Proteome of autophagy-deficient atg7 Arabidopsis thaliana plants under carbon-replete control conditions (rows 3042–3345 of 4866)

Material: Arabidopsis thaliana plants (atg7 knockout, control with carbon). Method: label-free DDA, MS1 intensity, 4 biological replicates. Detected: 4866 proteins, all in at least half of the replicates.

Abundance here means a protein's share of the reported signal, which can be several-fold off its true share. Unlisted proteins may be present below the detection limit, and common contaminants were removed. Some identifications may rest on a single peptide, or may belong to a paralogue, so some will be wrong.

3042. Plant UBX domain-containing protein 3 (PUX3) [Q9SUG6]  8 ppm
3043. Lycopene beta cyclase, chloroplastic (LCY1) [Q38933]  8 ppm
3044. Phosphoinositide phosphatase SAC7 (SAC7) [Q9C5G5]  8 ppm
3045. Small nuclear ribonucleoprotein SmD1b (SMD1B) [Q9SY09]  8 ppm
3046. Adenine phosphoribosyltransferase 3 (APT3) [Q9SUW2]  7.9 ppm
3047. INDUCED BY PI STARVATION 2 (At5g03545) [AT5G03545]  7.9 ppm, seen in 2 of 4
3048. Probable aquaporin PIP2-6 (PIP2-6) [Q9ZV07]  7.9 ppm
3049. Chloroplastic import inner membrane translocase subunit HP30-2 (HP30-2) [Q9FLT9]  7.9 ppm
3050. Protein SPIRRIG (SPI) [F4HZB2]  7.9 ppm
3051. D-aminoacyl-tRNA deacylase (GEK1) [Q9ZPQ3]  7.9 ppm
3052. Large ribosomal subunit protein uL13x (RPL13AC) [Q9SVR0]  7.9 ppm
3053. Protein transport protein SEC16A homolog (MAG5) [Q9FGK9]  7.8 ppm
3054. Xanthoxin dehydrogenase (ABA2) [Q9C826]  7.8 ppm
3055. homolog of nucleolar protein NOP56 (At1g56110) [AT1G56110]  7.8 ppm
3056. tRNase Z TRZ3, mitochondrial (TRZ3) [Q8VYS2]  7.8 ppm
3057. tRNA modification 11 (At3g26410) [AT3G26410]  7.8 ppm
3058. Photosystem II 10 kDa polypeptide, chloroplastic (PSBR) [P27202]  7.8 ppm
3059. AT1G34220.2  7.8 ppm
3060. Probable xyloglucan endotransglucosylase/hydrolase protein 8 (XTH8) [Q8L9A9]  7.8 ppm
3061. Peptide methionine sulfoxide reductase B9 (MSRB9) [Q84JT6]  7.7 ppm
3062. At5g10460 (At5g10460) [AT5G10460]  7.7 ppm
3063. Metallo-beta-lactamase family protein (At4g33540) [AT4G33540]  7.7 ppm
3064. Clp protease adapter protein ClpF, chloroplastic (CLPF) [Q67Y99]  7.7 ppm
3065. Succinate dehydrogenase assembly factor 2, mitochondrial (SDHAF2) [Q9FI44]  7.7 ppm
3066. Chorismate mutase 1, chloroplastic (CM1) [P42738]  7.7 ppm
3067. UDP-glycosyltransferase 75B1 (UGT75B1) [Q9LR44]  7.7 ppm
3068. Probable hydroxyacylglutathione hydrolase 2, chloroplastic (GLX2-4) [Q8LDW8]  7.7 ppm
3069. Octanoyltransferase LIP2, mitochondrial (LIP2) [Q9SXP7]  7.7 ppm
3070. Peptide deformylase 1B, chloroplastic/mitochondrial (PDF1B) [Q9FUZ2]  7.7 ppm
3071. PLASTID TRANSCRIPTIONALLY ACTIVE protein 6, chloroplastic (PTAC6) [Q9XI19]  7.7 ppm
3072. Cyclin delta-3 (At2g23370) [AT2G23370]  7.7 ppm
3073. Uncharacterized protein At5g02740 (At5g02740) [AT5G02740]  7.7 ppm
3074. Carboxyl-terminal-processing peptidase 2, chloroplastic (CTPA2) [O23614]  7.7 ppm
3075. Mitochondrial import inner membrane translocase subunit TIM17-2 (TIM17-2) [Q9SP35]  7.6 ppm
3076. Thymidylate kinase (ZEU1) [Q0WW55]  7.6 ppm
3077. Chlorophyll a-b binding protein 6, chloroplastic (LHCA1) [Q01667]  7.6 ppm
3078. 5-formyltetrahydrofolate cyclo-ligase, mitochondrial (5FCL) [Q8L539]  7.6 ppm
3079. Transducin/WD40 repeat-like superfamily protein (At4g18905) [AT4G18905]  7.6 ppm
3080. (thale cress) hypothetical protein (At3g09890) [AT3G09890]  7.6 ppm
3081. DNA gyrase subunit A, chloroplastic/mitochondrial (GYRA) [Q9CAF6]  7.6 ppm
3082. Probable protein phosphatase 2C 59 (WIN2) [Q8RXV3]  7.6 ppm
3083. Nuclear transcription factor Y subunit B-2 (NFYB2) [Q9FGJ3]  7.6 ppm
3084. KH domain-containing protein (At1g33680) [AT1G33680]  7.6 ppm
3085. Superoxide dismutase [Cu-Zn] 2, chloroplastic (CSD2) [O78310]  7.5 ppm
3086. DEAD-box ATP-dependent RNA helicase 47, mitochondrial (RH47) [Q8W4E1]  7.5 ppm
3087. Uncharacterized protein At4g14342 (At4g14342) [P58728]  7.5 ppm
3088. Uncharacterized protein (At5g19050) [AT5G19050]  7.5 ppm
3089. Uncharacterized protein At5g67290 (At5g67290) [AT5G67290]  7.5 ppm
3090. GrpE protein homolog 1, mitochondrial (Mge1) [Q9FLP3]  7.5 ppm
3091. Mitochondrial import inner membrane translocase subunit TIM44-2 (TIM44-2) [Q5XF06]  7.5 ppm
3092. Protein YIP4b (YIP4B) [Q93VH1]  7.5 ppm
3093. Glycoside hydrolase family 19 catalytic domain-containing protein (At4g01700) [AT4G01700]  7.5 ppm
3094. DUF7798 domain-containing protein (At2g15860) [AT2G15860]  7.4 ppm
3095. tRNA-dihydrouridine(47) synthase [NAD(P)(+)]-like (At4g38890) [Q9T0J6]  7.4 ppm
3096. N-terminal acetyltransferase B complex auxiliary subunit NAA25 (NAA25) [F4KEY9]  7.4 ppm
3097. non-specific serine/threonine protein kinase (At5g26110) [AT5G26110]  7.4 ppm
3098. CRS2-associated factor 1, chloroplastic (At2g20020) [Q9SL79]  7.4 ppm
3099. Calcium-transporting ATPase 1, endoplasmic reticulum-type (ECA1) [P92939]  7.4 ppm
3100. Acid phosphatase (At4g29270) [AT4G29270]  7.4 ppm
3101. Syntaxin-43 (SYP43) [Q9SUJ1]  7.4 ppm
3102. Chaperonin-like RbcX protein 2, chloroplastic (RBCX2) [Q8L9X2]  7.3 ppm
3103. Polyadenylate-binding protein-interacting protein 6 (CID6) [Q6NQH9]  7.3 ppm
3104. AT3G52230.1  7.3 ppm
3105. Nuclear-pore anchor (NUA) [A4GSN8]  7.3 ppm
3106. Cyclin-dependent kinases regulatory subunit 2 (CKS2) [Q9SJJ5]  7.3 ppm
3107. serine/threonine protein kinase 3 (At5g08160) [AT5G08160]  7.2 ppm
3108. Probable pectin methylesterase CGR2 (CGR2) [Q9M2Y6]  7.2 ppm
3109. Syntaxin-71 (SYP71) [Q9SF29]  7.2 ppm
3110. (thale cress) hypothetical protein (At5g64400) [AT5G64400]  7.2 ppm
3111. Beta-glucosidase 46 (BGLU46) [O80690]  7.2 ppm
3112. Probable ADP-ribosylation factor GTPase-activating protein AGD14 (AGD14) [Q8RXE7]  7.2 ppm
3113. Uncharacterized protein At1g05320 (At1g05320) [AT1G05320]  7.2 ppm
3114. AT3G57220.1  7.2 ppm
3115. Protein TIC 20-II, chloroplastic (TIC20-II) [O82251]  7.2 ppm
3116. SUMO-activating enzyme subunit 2 (SAE2) [Q9SJT1]  7.2 ppm
3117. Superoxide dismutase [Cu-Zn] 1 (CSD1) [P24704]  7.1 ppm
3118. Rubisco methyltransferase family protein (At3g07670) [AT3G07670]  7.1 ppm
3119. Inosine-5'-monophosphate dehydrogenase 1 (IMPDH) [P47996]  7.1 ppm
3120. Protein ECERIFERUM 26 (CER26) [Q9SVM9]  7.1 ppm
3121. Uncharacterized protein At2g26210 (At2g26210) [AT2G26210]  7.1 ppm
3122. Uncharacterized protein (At2g10615) [AT2G10615]  7.1 ppm
3123. Defensin-like protein 2 (PDF2.2) [Q39182]  7.1 ppm
3124. 2-isopropylmalate synthase 2, chloroplastic (IPMS2) [Q9C550]  7.1 ppm
3125. V-type proton ATPase subunit d1 (VHA-d1) [Q9LJI5]  7.1 ppm
3126. Pantoate--beta-alanine ligase (At5g48840) [Q9FKB3]  7 ppm, seen in 2 of 4
3127. TPLATE-associated SH3 domain containing protein (At2g07360) [AT2G07360]  7 ppm
3128. leucine zipper-EF-hand-containing transmembrane protein 2 (AT1G65540.3)  7 ppm
3129. DNA-directed RNA polymerase subunit beta'' (rpoC2) [P56764]  7 ppm
3130. AT3G52500.1  7 ppm
3131. Isopentenyl-diphosphate delta-isomerase (At5g55610) [AT5G55610]  7 ppm
3132. Chitin elicitor receptor kinase 1 (CERK1) [A8R7E6]  7 ppm
3133. Uncharacterized protein At4g13200, chloroplastic (At4g13200) [Q8LDV3]  6.9 ppm
3134. Probable carboxylesterase 2 (CXE2) [Q9SX78]  6.9 ppm
3135. Uncharacterized protein At4g31340 (At4g31340) [AT4G31340]  6.9 ppm
3136. Ubiquitin-conjugating enzyme family protein (At1g51730) [AT1G51730]  6.9 ppm
3137. Mitochondrial fission 1 protein A (FIS1A) [Q9M1J1]  6.9 ppm
3138. At4g24330 (At4g24330) [AT4G24330]  6.9 ppm
3139. ATPase family AAA Domain-containing protein 3B1, SHOT1 Binding ATPase 3 (At2g18330) [AT2G18330]  6.8 ppm
3140. non-specific serine/threonine protein kinase (At3g26700) [AT3G26700]  6.8 ppm
3141. RAN GTPase-activating protein 2 (RANGAP2) [Q9M651]  6.8 ppm
3142. Pumilio homolog 5 (APUM5) [Q9LJX4]  6.8 ppm
3143. NADPH--cytochrome P450 reductase 2 (ATR2) [Q9SUM3]  6.8 ppm
3144. TLR4 regulator/MIR-interacting MSAP protein (At1g42480) [AT1G42480]  6.8 ppm
3145. DEAD-box ATP-dependent RNA helicase 39 (RH39) [Q56X76]  6.8 ppm
3146. At2g41950/T6D20.26 (At2g41950) [AT2G41950]  6.8 ppm
3147. Long chain acyl-CoA synthetase 1 (LACS1) [O22898]  6.8 ppm
3148. Translation initiation factor eIF2B subunit epsilon (At2g34970) [AT2G34970]  6.8 ppm
3149. Endochitinase At2g43610 (At2g43610) [O22842]  6.7 ppm
3150. Histone deacetylase 19 (HDA19) [O22446]  6.7 ppm
3151. Hexokinase-2 (HXK2) [P93834]  6.7 ppm
3152. Thioredoxin-like protein CITRX, chloroplastic (CITRX) [Q9M7X9]  6.7 ppm
3153. ARM repeat superfamily protein (At5g06120) [AT5G06120]  6.7 ppm
3154. 1-(5-phosphoribosyl)-5-[(5-phosphoribosylamino)methylideneamino] imidazole-4-carboxamide isomerase HISN3, chloroplastic (HISN3) [O82782]  6.7 ppm
3155. Mitochondrial import inner membrane translocase subunit TIM23-2 (TIM23-2) [Q38820]  6.7 ppm
3156. Large ribosomal subunit protein cL38 (PSRP6) [Q9FKP0]  6.7 ppm
3157. Small ribosomal subunit protein uS9m (RPS9M) [Q8L6Z4]  6.7 ppm
3158. Mitochondrial single-stranded binding protein 2 (At3g18580) [AT3G18580]  6.7 ppm
3159. Cell division control protein 48 homolog D (CDC48D) [Q9SCN8]  6.7 ppm
3160. AT1G76460 protein (At1g76460) [AT1G76460]  6.7 ppm
3161. F-actin-capping protein subunit alpha (At3g05520) [O82631]  6.7 ppm
3162. Eukaryotic translation initiation factor NCBP (NCBP) [Q9FK59]  6.7 ppm
3163. Uridine kinase-like protein 3 (UKL3) [Q8VYB2]  6.7 ppm
3164. Endoplasmic reticulum transmembrane protein (At5g42570) [AT5G42570]  6.7 ppm
3165. 4-diphosphocytidyl-2-C-methyl-D-erythritol kinase, chloroplastic (ISPE) [O81014]  6.6 ppm
3166. SKU5-similar 6, SKU5 SIMILAR 6 (At1g41830) [AT1G41830]  6.6 ppm
3167. Small ribosomal subunit protein mS80 (rPPR6) (At3g02650) [P0C896]  6.6 ppm
3168. La-related protein 1C (LARP1C) [Q94K80]  6.6 ppm
3169. Two-on-two hemoglobin-3 (GLB3) [Q67XG0]  6.6 ppm
3170. Uncharacterized protein At4g14100 (At4g14100) [Q67YC9]  6.6 ppm
3171. 25.3 kDa vesicle transport protein SEC22-1 (SEC221) [Q94AU2]  6.6 ppm
3172. Cellulose synthase A catalytic subunit 2 [UDP-forming] (CESA2) [O48947]  6.6 ppm
3173. Root System Architecture 1 (At4g28410) [AT4G28410]  6.6 ppm
3174. High mobility group B protein 4 (HMGB4) [Q42344]  6.5 ppm
3175. 187-kDa microtubule-associated protein AIR9 (AIR9) [F4IIU4]  6.5 ppm
3176. Probable beta-D-xylosidase 5 (BXL5) [Q9LJN4]  6.5 ppm
3177. Cytoplasmic 60S subunit biogenesis factor REI1 homolog 1 (REIL1) [Q8H1G5]  6.5 ppm
3178. MIF/D-DT-like 3 (At3g51660) [AT3G51660]  6.5 ppm
3179. NADH-ubiquinone oxidoreductase chain 1 (ND1) [P92558]  6.5 ppm
3180. Probable Ufm1-specific protease (At3g48380) [Q9STL8]  6.5 ppm
3181. Probable alpha,alpha-trehalose-phosphate synthase [UDP-forming] 8 (TPS8) [Q0WUI9]  6.5 ppm
3182. Frataxin, mitochondrial (FH) [Q9ZR07]  6.5 ppm
3183. NAD-dependent epimerase/dehydratase domain-containing protein (At1g09490) [AT1G09490]  6.5 ppm
3184. FBD domain family (At1g26815) [AT1G26815]  6.5 ppm
3185. Importin subunit alpha-6 (IMPA6) [Q9FWY7]  6.5 ppm
3186. MIF/D-DT-like 1 (At5g57170) [AT5G57170]  6.5 ppm
3187. 1,4-dihydroxy-2-naphthoyl-CoA thioesterase 1 (DHNAT1) [Q9SX65]  6.5 ppm
3188. heteroglycan glucosidase 1 (AT3G23640.3)  6.4 ppm
3189. Bifunctional fucokinase/GDP-fucose pyrophosphorylase (FKGP) [Q9LNJ9]  6.4 ppm
3190. Flavin-containing monooxygenase FMO GS-OX1 (FMOGS-OX1) [Q9SS04]  6.4 ppm
3191. Uncharacterized protein At1g15270 (At1g15270) [AT1G15270]  6.4 ppm
3192. Inositol oxygenase 2 (MIOX2) [O82200]  6.4 ppm
3193. Sorting nexin 2A (SNX2A) [Q8L5Z7]  6.4 ppm
3194. Probable methyltransferase PMT14 (At4g18030) [Q94EJ6]  6.4 ppm
3195. Alpha/beta hydrolase domain 11 (AT4G10030.1)  6.4 ppm
3196. Ubiquitin-conjugating enzyme E2 13 (UBC13) [Q42541]  6.3 ppm
3197. At3g52390 (At3g52390) [AT3G52390]  6.3 ppm
3198. Cold shock domain-containing protein 4 (CSP4) [Q38896]  6.3 ppm
3199. Polyadenylate-binding protein RBP47B (RBP47B) [Q0WW84]  6.3 ppm
3200. TPLATE complex muniscin-like (At5g57460) [AT5G57460]  6.3 ppm
3201. Inositol 3-kinase (At5g58730) [Q93Z01]  6.3 ppm
3202. 4-hydroxy-tetrahydrodipicolinate synthase 2, chloroplastic (DHDPS2) [Q9FVC8]  6.3 ppm
3203. Serine carboxypeptidase-like 34 (SCPL34) [Q0WPR4]  6.3 ppm
3204. Ubiquitin-conjugating enzyme E2 35 (UBC35) [Q94A97]  6.3 ppm
3205. UDP-N-acetylglucosamine diphosphorylase 2 (GLCNAC1PUT2) [O64765]  6.3 ppm
3206. TOG domain-containing protein (At5g14790) [AT5G14790]  6.3 ppm
3207. NADH dehydrogenase [ubiquinone] iron-sulfur protein 6, mitochondrial (At3g03070) [Q9M9M6]  6.3 ppm
3208. Ras-related protein RABA4b (RABA4B) [Q9SMQ6]  6.2 ppm
3209. Uncharacterized protein At5g01010 (At5g01010) [AT5G01010]  6.2 ppm
3210. Protein NRT1/ PTR FAMILY 8.3 (NPF8.3) [P46032]  6.2 ppm, seen in 3 of 4
3211. Amine oxidase [copper-containing] zeta, peroxisomal (CuAOzeta) [Q8L866]  6.2 ppm
3212. UBP1-associated protein 2A (UBA2A) [Q9LES2]  6.2 ppm
3213. Structural maintenance of chromosomes protein 4 (SMC4) [Q9FJL0]  6.2 ppm
3214. Bifunctional dethiobiotin synthetase/7,8-diamino-pelargonic acid aminotransferase, mitochondrial (BIO3-BIO1) [B0F481]  6.2 ppm
3215. 26S proteasome regulatory subunit 8 homolog B (RPT6B) [Q94BQ2]  6.2 ppm
3216. Probable 2-carboxy-D-arabinitol-1-phosphatase (At5g22620) [Q9FNJ9]  6.1 ppm
3217. Vacuolar-sorting receptor 7 (VSR7) [Q8L7E3]  6.1 ppm
3218. Probable pectinesterase/pectinesterase inhibitor 41 (PME41) [Q8RXK7]  6.1 ppm
3219. Vacuolar protein sorting-associated protein 35C (VPS35C) [A8R7K9]  6.1 ppm
3220. Endochitinase At2g43590 (At2g43590) [O24658]  6.1 ppm
3221. Ataxin-3 homolog (At3g54130) [Q9M391]  6.1 ppm
3222. Ribonucleoside-diphosphate reductase small chain C (TSO2) [Q9LSD0]  6.1 ppm
3223. Probable pinoresinol-lariciresinol reductase 3 (PLR3) [O65679]  6.1 ppm
3224. GDSL esterase/lipase At1g28660 (At1g28660) [Q9FPE4]  6.1 ppm
3225. CDGSH iron-sulfur domain-containing protein NEET (NEET) [Q9FLI7]  6 ppm
3226. Cullin-3A (CUL3A) [Q9ZVH4]  6 ppm
3227. Cathepsin B-like protease 2 (CATHB2) [Q93VC9]  6 ppm
3228. Sucrose transport protein SUC1 (SUC1) [Q39232]  6 ppm
3229. IAA-amino acid hydrolase ILR1-like 1 (ILL1) [P54969]  6 ppm
3230. Large ribosomal subunit protein uL4m (At2g20060) [AT2G20060]  6 ppm
3231. N-(5'-phosphoribosyl)anthranilate isomerase 1, chloroplastic (PAI1) [Q42440]  6 ppm
3232. Expansin-A1 (EXPA1) [Q9C554]  6 ppm
3233. Elongator complex protein 2 (ELP2) [F4I1S7]  6 ppm
3234. Uncharacterized protein (At4g03150) [AT4G03150]  6 ppm
3235. E3 ubiquitin-protein ligase RGLG4 (RGLG4) [Q9SAL0]  6 ppm
3236. AT4G23895 protein (At4g23895) [AT4G23895]  5.9 ppm
3237. Pentatricopeptide repeat-containing protein At4g31850, chloroplastic (PGR3) [Q9SZ52]  5.9 ppm
3238. Blue copper protein (BCB) [Q07488]  5.9 ppm
3239. SUMO-conjugating enzyme SCE1 (SCE1) [Q42551]  5.9 ppm
3240. Uncharacterized protein At4g09620 (At4g09620) [AT4G09620]  5.9 ppm
3241. Probable plastid-lipid-associated protein 9, chloroplastic (PAP9) [Q9M2P7]  5.9 ppm
3242. Initiation factor 4F subunit (DUF1350) (At3g43540) [AT3G43540]  5.9 ppm
3243. Glucan endo-1,3-beta-glucosidase 3 (At2g01630) [Q9ZU91]  5.9 ppm, seen in 2 of 4
3244. SKU5 similar 17 (AT5G66920.1)  5.9 ppm
3245. Pathogenesis-related protein 1 (At4g33720) [AT4G33720]  5.9 ppm
3246. Prohibitin-6, mitochondrial (PHB6) [Q9SIL6]  5.9 ppm
3247. Transducin family protein (At4g03020) [AT4G03020]  5.9 ppm
3248. Exportin-T (PSD) [Q7PC79]  5.9 ppm
3249. At5g38890 (At5g38890) [AT5G38890]  5.9 ppm
3250. Tubulin-folding cofactor C (TFCC) [Q9SMR2]  5.9 ppm
3251. Elongation factor P (EF-P) family protein (At4g26310) [AT4G26310]  5.9 ppm
3252. Polyadenylate-binding protein-interacting protein 4 (CID4) [Q94AM9]  5.9 ppm
3253. Gamma-tubulin complex component 2 (GCP2) [Q9C5H9]  5.9 ppm
3254. Membrane magnesium transporter (At5g03345) [Q2HIM5]  5.9 ppm
3255. Thymidine kinase b (TK1B) [F4KBF5]  5.9 ppm
3256. tRNA (guanine-N(7)-)-methyltransferase (At5g24840) [Q8GXB7]  5.8 ppm
3257. AT5G54370.1  5.8 ppm
3258. Presequence protease 2, chloroplastic/mitochondrial (PREP2) [Q8VY06]  5.8 ppm
3259. Callose synthase 9 (CALS9) [Q9SFU6]  5.8 ppm, seen in 3 of 4
3260. Flavonol 3-O-glucosyltransferase UGT71C1 (UGT71C1) [O82381]  5.8 ppm
3261. Probable alkaline/neutral invertase B (INVB) [Q9SW48]  5.8 ppm
3262. Alpha-L-fucosidase 1 (FUC1) [Q8GW72]  5.8 ppm
3263. Ras-related protein RABA5d (RABA5D) [Q9SIP0]  5.8 ppm
3264. Dirigent protein 13 (DIR13) [Q9T017]  5.8 ppm
3265. Small nuclear ribonucleoprotein SmD3a (SMD3A) [Q9S7E6]  5.8 ppm
3266. Adenylyltransferase and sulfurtransferase MOCS3 (MOCS3) [Q9ZNW0]  5.8 ppm
3267. Uncharacterized protein (At3g05130) [AT3G05130]  5.8 ppm
3268. 1,4-alpha-glucan-branching enzyme 3, chloroplastic/amyloplastic (SBE3) [D2WL32]  5.7 ppm
3269. Glycine-rich RNA-binding protein RZ1A (RZ1A) [Q9LIN3]  5.7 ppm
3270. Outer envelope protein 80, chloroplastic (OEP80) [Q9C5J8]  5.7 ppm
3271. Ras-related protein RABE1c (RABE1C) [P28186]  5.7 ppm
3272. Uncharacterized protein At1g07990 (At1g07990) [AT1G07990]  5.7 ppm
3273. Thioredoxin domain-containing protein 9 homolog (At2g18990) [O64628]  5.7 ppm
3274. Methionine aminopeptidase 1A (MAP1A) [Q9SLN5]  5.7 ppm
3275. Calcium load-activated calcium channel (At5g06660) [AT5G06660]  5.6 ppm
3276. biotin/lipoyl attachment domain containing 3, BCCP-Like Protein 2 (AT3G15690.2)  5.6 ppm
3277. HIKESHI-like, HIKESHI-LIKE PROTEIN1 (At1g66080) [AT1G66080]  5.6 ppm
3278. Ribosome biogenesis regulatory protein homolog (At2g37990) [Q9SH88]  5.6 ppm
3279. Peroxidase 23 (PER23) [O80912]  5.6 ppm
3280. AT5G35430.1  5.6 ppm
3281. Pentatricopeptide repeat-containing protein At3g62470, mitochondrial (At3g62470) [Q9LZP3]  5.6 ppm
3282. Small ribosomal subunit protein uS5w (RPS2D) [Q9SCM3]  5.6 ppm
3283. Uncharacterized protein At4g03200 (At4g03200) [AT4G03200]  5.6 ppm
3284. Cleavage and polyadenylation specificity factor subunit 1 (CPSF160) [Q9FGR0]  5.6 ppm
3285. 50S ribosomal protein L27 (At2g16930) [AT2G16930]  5.6 ppm
3286. DNA-directed RNA polymerase I subunit 1 (NRPA1) [Q9SVY0]  5.5 ppm
3287. Conserved oligomeric Golgi complex subunit 5 (COG5) [Q9C9V9]  5.5 ppm
3288. E2F/DP family winged-helix DNA-binding domain-containing protein (At4g18870) [AT4G18870]  5.5 ppm
3289. Glucan endo-1,3-beta-glucosidase 6 (At5g58090) [Q93Z08]  5.5 ppm
3290. AT3G13740.3  5.5 ppm
3291. Transducin family protein / WD-40 repeat family protein (At3g33530) [AT3G33530]  5.5 ppm
3292. Lipoyl synthase, mitochondrial (LIP1) [Q9ZWT1]  5.5 ppm
3293. Translation initiation factor eIF2B subunit beta (At3g07300) [AT3G07300]  5.5 ppm
3294. Uncharacterized protein At1g03900 (At1g03900) [Q681Q7]  5.5 ppm, seen in 3 of 4
3295. Selenium-binding protein 3 (SBP3) [Q9LK38]  5.5 ppm
3296. evolutionarily conserved C-terminal region 5 (At3g13060) [AT3G13060]  5.5 ppm
3297. DUF4057 domain-containing protein (At4g39860) [AT4G39860]  5.4 ppm
3298. NADH dehydrogenase [ubiquinone] iron-sulfur protein 5-B (At3g62790) [Q9LZI6]  5.4 ppm
3299. Ribosome biogenesis protein WDR12 homolog (WDR12) [Q9LF27]  5.4 ppm
3300. Histidine-containing phosphotransfer protein 3 (AHP3) [Q9SAZ5]  5.4 ppm
3301. Plant UBX domain-containing protein 4 (PUX4) [Q8RWU7]  5.4 ppm
3302. MA3 DOMAIN-CONTAINING TRANSLATION REGULATORY FACTOR 1 (MRF1) [Q94BR1]  5.4 ppm
3303. Endoplasmic reticulum transmembrane protein (At1g48440) [AT1G48440]  5.4 ppm
3304. (thale cress) hypothetical protein (At5g53330) [AT5G53330]  5.4 ppm
3305. DEAD-box ATP-dependent RNA helicase 53, mitochondrial (RH53) [Q9LUW5]  5.4 ppm
3306. Septum site-determining protein minD homolog, chloroplastic (MIND1) [Q9MBA2]  5.4 ppm
3307. ABC transporter I family member 21 (ABCI21) [Q9XF19]  5.4 ppm
3308. Bet1-like SNARE 1-1 (BET11) [Q9M2J9]  5.4 ppm
3309. ARM repeat superfamily protein (At3g08960) [AT3G08960]  5.4 ppm
3310. Golgi apparatus membrane protein-like protein ECHIDNA (ECH) [Q8LEK2]  5.4 ppm
3311. Histone H1.2 (At2g30620) [P26569]  5.4 ppm
3312. Nudix hydrolase 26, chloroplastic (NUDT26) [Q9CAF2]  5.3 ppm
3313. Pentatricopeptide repeat (PPR) superfamily protein (At1g28000) [AT1G28000]  5.3 ppm
3314. Tetraspanin-18 (TOM2AH2) [Q93XY5]  5.3 ppm
3315. AT5G05960 protein (At5g05960) [AT5G05960]  5.3 ppm
3316. Remorin (DBP) [O80837]  5.3 ppm
3317. Expressed protein (At2g36145) [AT2G36145]  5.3 ppm
3318. Peroxidase 54 (PER54) [Q9FG34]  5.3 ppm
3319. AT3g15350/K7L4_15 (At3g15350) [AT3G15350]  5.3 ppm
3320. Protein farnesyltransferase/geranylgeranyltransferase type-1 subunit alpha (FTA) [Q9LX33]  5.3 ppm
3321. FAD-binding domain-containing protein (At5g11330) [AT5G11330]  5.3 ppm
3322. Coronatine-insensitive protein 1 (COI1) [O04197]  5.3 ppm
3323. MICOS complex subunit MIC10 (MIC10) [Q8LAJ9]  5.2 ppm
3324. Conserved oligomeric Golgi complex subunit 2 (COG2) [F4JRR1]  5.2 ppm
3325. GPN-loop GTPase 3 (At4g12790) [AT4G12790]  5.2 ppm
3326. AT4G22720.1  5.2 ppm
3327. Peroxidase 15 (PER15) [Q9SI16]  5.2 ppm
3328. Protein HIGH CHLOROPHYLL FLUORESCENCE PHENOTYPE 173, chloroplastic (HCF173) [Q8W4D6]  5.2 ppm
3329. PP2A regulatory subunit TAP46 (TAP46) [Q8LDQ4]  5.2 ppm
3330. Peptidyl-prolyl cis-trans isomerase CYP71 (CYP71) [Q8W4D0]  5.2 ppm
3331. 26S proteasome regulatory subunit 6A homolog B (RPT5B) [O04019]  5.2 ppm
3332. GDSL esterase/lipase At4g18970 (At4g18970) [Q93YW8]  5.2 ppm
3333. D-ribulose kinase (XK1) [Q8L794]  5.2 ppm
3334. Alpha,alpha-trehalose-phosphate synthase [UDP-forming] 5 (TPS5) [O23617]  5.2 ppm
3335. Geranylgeranyl transferase type-2 subunit beta 1 (RGTB1) [Q84J75]  5.2 ppm
3336. Very-long-chain (3R)-3-hydroxyacyl-CoA dehydratase PASTICCINO 2 (PAS2) [Q8VZB2]  5.1 ppm
3337. Phosphopantothenate--cysteine ligase 1 (PPCS1) [Q8GXR5]  5.1 ppm
3338. Early nodulin-like protein 8 (ENODL8) [Q6NLD7]  5.1 ppm
3339. Triphosphate tunnel metalloenzyme 3 (TTM3) [Q9SIY3]  5.1 ppm
3340. Glycerol-3-phosphate dehydrogenase [NAD(+)] 1, chloroplastic (DHAPRD) [Q9SCX9]  5.1 ppm
3341. Long chain acyl-CoA synthetase 6, peroxisomal (LACS6) [Q8LPS1]  5.1 ppm
3342. Cysteine/Histidine-rich C1 domain family protein (At5g43520) [AT5G43520]  5.1 ppm
3343. Vacuolar protein sorting-associated protein 53 A (VPS53) [Q0WQF4]  5.1 ppm
3344. GDP-mannose 4,6 dehydratase 1 (GMD1) [Q9SNY3]  5.1 ppm
3345. GDSL esterase/lipase CPRD49 (CPRD49) [Q9SRM5]  5.1 ppm